**PA3602 Glutamate synthase domain-containing protein in Pseudomonas aeruginosa**

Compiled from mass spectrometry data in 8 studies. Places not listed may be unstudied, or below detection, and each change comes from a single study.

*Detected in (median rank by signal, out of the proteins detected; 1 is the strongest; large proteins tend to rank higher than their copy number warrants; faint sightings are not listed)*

cultured cells (Pseudomonas aeruginosa with Pseudomonas phage WCHPA-P1): rank 830 of 3400 (1 study)
cultured cells: rank 1000 of 3500 (6 studies, 430 to 1400)
cultured cells (Pseudomonas aeruginosa with Pseudomonas phage phiKZ): rank 1500 of 3000 (2 studies, 1400 to 1500)

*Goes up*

carbenicillin (4 h) vs untreated 4 h control [Pseudomonas aeruginosa clinical isolate LESB58 grown in cation-adjusted Mueller-Hinton broth]: 1.9-fold (n=4)
oxaborole-resistant mutant 5 vs wild type [Pseudomonas aeruginosa cultured in LB medium to early stationary phase]: 2-fold (n=4)
oxaborole-resistant mutant 7 vs wild type [Pseudomonas aeruginosa cultured in LB medium to early stationary phase]: 1.9-fold (n=4)
oxaborole-resistant mutant 11 vs wild type [Pseudomonas aeruginosa cultured in LB medium to early stationary phase]: 1.6-fold (n=4)